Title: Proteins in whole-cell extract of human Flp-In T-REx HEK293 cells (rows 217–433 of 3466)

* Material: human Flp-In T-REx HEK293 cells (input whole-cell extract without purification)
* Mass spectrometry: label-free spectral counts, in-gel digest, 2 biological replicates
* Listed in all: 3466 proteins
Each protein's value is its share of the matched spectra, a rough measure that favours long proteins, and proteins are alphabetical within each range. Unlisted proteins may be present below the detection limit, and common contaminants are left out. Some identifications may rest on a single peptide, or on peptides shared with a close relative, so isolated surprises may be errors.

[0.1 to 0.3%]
* AHCY (Adenosylhomocysteinase)
* ASNS (Asparagine synthetase [glutamine-hydrolyzing])
* CHORDC1 (Cysteine and histidine-rich domain-containing protein 1)
* COPB2 (Coatomer subunit beta')
* EIF3L (Eukaryotic translation initiation factor 3 subunit L)
* EZR (Ezrin)
* H2BC11 (Histone H2B type 1-J)
* H2BC12L (Histone H2B type F-S)
* H2BC17 (Histone H2B type 1-O)
* H2BC21 (Histone H2B type 2-E)
* H2BC26 (Histone H2B type 3-B)
* H2BC3 (Histone H2B type 1-B)
* HNRNPA1L2 (Heterogeneous nuclear ribonucleoprotein A1-like 2)
* HSP90AB2P (Putative heat shock protein HSP 90-beta 2)
* IMMT (MICOS complex subunit MIC60)
* KTN1 (Kinectin)
* MDH2 (Malate dehydrogenase, mitochondrial)
* PFKP (ATP-dependent 6-phosphofructokinase, platelet type)
* PRDX1 (Peroxiredoxin-1)
* QARS1 (Glutamine--tRNA ligase)
* RRBP1 (Ribosome-binding protein 1)
* SDHA (Succinate dehydrogenase [ubiquinone] flavoprotein subunit, mitochondrial)
* SF3A1 (Splicing factor 3A subunit 1)
* SMC2 (Structural maintenance of chromosomes protein 2)
* VPS35 (Vacuolar protein sorting-associated protein 35)

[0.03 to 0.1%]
* ABCE1 (ATP-binding cassette sub-family E member 1)
* ACO2 (Aconitate hydratase, mitochondrial)
* AIFM1 (Apoptosis-inducing factor 1, mitochondrial)
* AKAP12 (A-kinase anchor protein 12)
* AKR1B1 (Aldo-keto reductase family 1 member B1)
* ANXA5 (Annexin A5)
* AP1B1 (AP-1 complex subunit beta-1)
* AP2B1 (AP-2 complex subunit beta)
* AP3D1 (AP-3 complex subunit delta-1)
* APEX1 (DNA repair nuclease/redox regulator APEX1)
* API5 (Apoptosis inhibitor 5)
* ARCN1 (Coatomer subunit delta)
* ATP1A2 (Sodium/potassium-transporting ATPase subunit alpha-2)
* CALR (Calreticulin)
* CAP1 (Adenylyl cyclase-associated protein 1)
* CBS (Cystathionine beta-synthase)
* CHD5 (Chromodomain-helicase-DNA-binding protein 5)
* CKAP4 (Cytoskeleton-associated protein 4)
* CLUH (Clustered mitochondria protein homolog)
* CNOT1 (CCR4-NOT transcription complex subunit 1)
* COPG1 (Coatomer subunit gamma-1)
* CPNE3 (Copine-3)
* CPSF1 (Cleavage and polyadenylation specificity factor subunit 1)
* CS (Citrate synthase, mitochondrial)
* CSDE1 (Cold shock domain-containing protein E1)
* CUL1 (Cullin-1)
* CUL4B (Cullin-4B)
* CYFIP1 (Cytoplasmic FMR1-interacting protein 1)
* DDX21 (Nucleolar RNA helicase 2)
* DDX39A (ATP-dependent RNA helicase DDX39A)
* DDX3Y (ATP-dependent RNA helicase DDX3Y)
* DDX46 (Probable ATP-dependent RNA helicase DDX46)
* DDX6 (Probable ATP-dependent RNA helicase DDX6)
* DLD (Dihydrolipoyl dehydrogenase, mitochondrial)
* DNM2 (Dynamin-2)
* DNMT1 (DNA (cytosine-5)-methyltransferase 1)
* ECPAS (Proteasome adapter and scaffold protein ECM29)
* EDC4 (Enhancer of mRNA-decapping protein 4)
* EIF2S1 (Eukaryotic translation initiation factor 2 subunit 1)
* EIF2S3 (Eukaryotic translation initiation factor 2 subunit 3)
* EIF2S3B (Eukaryotic translation initiation factor 2 subunit 3B)
* EIF3C (Eukaryotic translation initiation factor 3 subunit C)
* EIF3CL (Eukaryotic translation initiation factor 3 subunit C-like protein)
* EIF3H (Eukaryotic translation initiation factor 3 subunit H)
* EIF4A2 (Eukaryotic initiation factor 4A-II)
* EIF4G2 (Eukaryotic translation initiation factor 4 gamma 2)
* EIF5B (Eukaryotic translation initiation factor 5B)
* ENO2 (Gamma-enolase)
* ENO3 (Beta-enolase)
* EPB41L2 (Band 4.1-like protein 2)
* ESYT1 (Extended synaptotagmin-1)
* ETF1 (Eukaryotic peptide chain release factor subunit 1)
* FARSB (Phenylalanine--tRNA ligase beta subunit)
* FUBP1 (Far upstream element-binding protein 1)
* G6PD (Glucose-6-phosphate 1-dehydrogenase)
* GAPVD1 (GTPase-activating protein and VPS9 domain-containing protein 1)
* GARS1 (Glycine--tRNA ligase)
* GDI1 (Rab GDP dissociation inhibitor alpha)
* GEMIN5 (Gem-associated protein 5)
* GFPT1 (Glutamine--fructose-6-phosphate aminotransferase [isomerizing] 1)
* GLUD1 (Glutamate dehydrogenase 1, mitochondrial)
* GMPS (GMP synthase [glutamine-hydrolyzing])
* GOT2 (Aspartate aminotransferase, mitochondrial)
* GSPT1 (Eukaryotic peptide chain release factor GTP-binding subunit ERF3A)
* H4C1 (Histone H4)
* HCFC1 (Host cell factor 1)
* HDLBP (Vigilin)
* HK2 (Hexokinase-2)
* HNRNPA3 (Heterogeneous nuclear ribonucleoprotein A3)
* HNRNPD (Heterogeneous nuclear ribonucleoprotein D0)
* HNRNPF (Heterogeneous nuclear ribonucleoprotein F)
* HNRNPH2 (Heterogeneous nuclear ribonucleoprotein H2)
* HNRNPUL1 (Heterogeneous nuclear ribonucleoprotein U-like protein 1)
* HNRNPUL2 (Heterogeneous nuclear ribonucleoprotein U-like protein 2)
* HSD17B10 (3-hydroxyacyl-CoA dehydrogenase type-2)
* HSD17B4 (Peroxisomal multifunctional enzyme type 2)
* HSP90AA4P (Putative heat shock protein HSP 90-alpha A4)
* HSP90AA5P (Putative heat shock protein HSP 90-alpha A5)
* HSP90AB4P (Putative heat shock protein HSP 90-beta 4)
* HSPA2 (Heat shock-related 70 kDa protein 2)
* HSPA4L (Heat shock 70 kDa protein 4L)
* IARS2 (Isoleucine--tRNA ligase, mitochondrial)
* IGF2BP1 (Insulin-like growth factor 2 mRNA-binding protein 1)
* ILF2 (Interleukin enhancer-binding factor 2)
* IPO9 (Importin-9)
* KARS1 (Lysine--tRNA ligase)
* KIF11 (Kinesin-like protein KIF11)
* LONP1 (Lon protease homolog, mitochondrial)
* MACF1 (Microtubule-actin cross-linking factor 1, isoforms 1/2/3/4/5)
* MAP1B (Microtubule-associated protein 1B)
* MCM4 (DNA replication licensing factor MCM4)
* MDH1 (Malate dehydrogenase, cytoplasmic)
* MDN1 (Midasin)
* MSH2 (DNA mismatch repair protein Msh2)
* MTREX (Exosome RNA helicase MTR4)
* MYH11 (Myosin-11)
* MYH14 (Myosin-14)
* NARS1 (Asparagine--tRNA ligase, cytoplasmic)
* NCAPD2 (Condensin complex subunit 1)
* NDUFS1 (NADH-ubiquinone oxidoreductase 75 kDa subunit, mitochondrial)
* NNT (NAD(P) transhydrogenase, mitochondrial)
* NUP155 (Nuclear pore complex protein Nup155)
* NUP205 (Nuclear pore complex protein Nup205)
* NUP93 (Nuclear pore complex protein Nup93)
* OAT (Ornithine aminotransferase, mitochondrial)
* P0DN79
* P4HB (Protein disulfide-isomerase)
* PA2G4 (Proliferation-associated protein 2G4)
* PABPC3 (Polyadenylate-binding protein 3)
* PABPC4 (Polyadenylate-binding protein 4)
* PAICS (Bifunctional phosphoribosylaminoimidazole carboxylase/phosphoribosylaminoimidazole succinocarboxamide synthetase)
* PCBP2 (Poly(rC)-binding protein 2)
* PCNA (Proliferating cell nuclear antigen)
* PFKL (ATP-dependent 6-phosphofructokinase, liver type)
* PFKM (ATP-dependent 6-phosphofructokinase, muscle type)
* PGAM1 (Phosphoglycerate mutase 1)
* PGD (6-phosphogluconate dehydrogenase, decarboxylating)
* PGM1 (Phosphoglucomutase-1)
* PHB2 (Prohibitin-2)
* PITRM1 (Presequence protease, mitochondrial)
* POTEF (POTE ankyrin domain family member F)
* POTEI (POTE ankyrin domain family member I)
* POTEJ (POTE ankyrin domain family member J)
* POTEKP (Putative beta-actin-like protein 3)
* PPA1 (Inorganic pyrophosphatase)
* PRDX2 (Peroxiredoxin-2)
* PRDX6 (Peroxiredoxin-6)
* PRMT1 (Protein arginine N-methyltransferase 1)
* PRMT5 (Protein arginine N-methyltransferase 5)
* PRPF19 (Pre-mRNA-processing factor 19)
* PRPS1 (Ribose-phosphate pyrophosphokinase 1)
* PSAT1 (Phosphoserine aminotransferase)
* PSMC2 (26S proteasome regulatory subunit 7)
* PSMD1 (26S proteasome non-ATPase regulatory subunit 1)
* PSMD11 (26S proteasome non-ATPase regulatory subunit 11)
* PSMD3 (26S proteasome non-ATPase regulatory subunit 3)
* PSMD6 (26S proteasome non-ATPase regulatory subunit 6)
* PUF60 (Poly(U)-binding-splicing factor PUF60)
* PYGB (Glycogen phosphorylase, brain form)
* RAD50 (DNA repair protein RAD50)
* RAN (GTP-binding nuclear protein Ran)
* RBM12 (RNA-binding protein 12)
* RBM14 (RNA-binding protein 14)
* RBM26 (RNA-binding protein 26)
* RCC1 (Regulator of chromosome condensation)
* RCC2 (Protein RCC2)
* RDX (Radixin)
* RECQL (ATP-dependent DNA helicase Q1)
* RPA1 (Replication protein A 70 kDa DNA-binding subunit)
* RPN2 (Dolichyl-diphosphooligosaccharide--protein glycosyltransferase subunit 2)
* RTCB (RNA-splicing ligase RtcB homolog)
* RUVBL1 (RuvB-like 1)
* RUVBL2 (RuvB-like 2)
* SAFB (Scaffold attachment factor B1)
* SARS1 (Serine--tRNA ligase, cytoplasmic)
* SART3 (Spliceosome associated factor 3, U4/U6 recycling protein)
* SEC24C (Protein transport protein Sec24C)
* SEC31A (Protein transport protein Sec31A)
* SERPINH1 (Serpin H1)
* SF3B2 (Splicing factor 3B subunit 2)
* SLC25A13 (Electrogenic aspartate/glutamate antiporter SLC25A13, mitochondrial)
* SLC25A3 (Solute carrier family 25 member 3)
* SLK (STE20-like serine/threonine-protein kinase)
* SMARCA5 (SWI/SNF-related matrix-associated actin-dependent regulator of chromatin subfamily A member 5)
* SMC4 (Structural maintenance of chromosomes protein 4)
* SPTBN2 (Spectrin beta chain, non-erythrocytic 2)
* SRP72 (Signal recognition particle subunit SRP72)
* SRRT (Serrate RNA effector molecule homolog)
* STRAP (Serine-threonine kinase receptor-associated protein)
* SUPT5H (Transcription elongation factor SPT5)
* TALDO1 (Transaldolase)
* TCERG1 (Transcription elongation regulator 1)
* THOC2 (THO complex subunit 2)
* TMPO (Lamina-associated polypeptide 2, isoforms beta/gamma)
* TNPO1 (Transportin-1)
* TTLL12 (Tubulin--tyrosine ligase-like protein 12)
* TUBA4B (Tubulin-like protein alpha-4B)
* TUBB1 (Tubulin beta-1 chain)
* U2SURP (U2 snRNP-associated SURP motif-containing protein)
* UBA6 (Ubiquitin-like modifier-activating enzyme 6)
* UBE2O ((E3-independent) E2 ubiquitin-conjugating enzyme)
* UGGT1 (UDP-glucose:glycoprotein glucosyltransferase 1)
* UQCRC1 (Cytochrome b-c1 complex subunit 1, mitochondrial)
* USO1 (General vesicular transport factor p115)
* USP7 (Ubiquitin carboxyl-terminal hydrolase 7)
* USP9X (Ubiquitin carboxyl-terminal hydrolase 9X)
* VDAC1 (Non-selective voltage-gated ion channel VDAC1)
* VDAC2 (Non-selective voltage-gated ion channel VDAC2)
* WDR1 (WD repeat-containing protein 1)
* XPO5 (Exportin-5)
* XPOT (Exportin-T)
* YWHAZ (14-3-3 protein zeta/delta)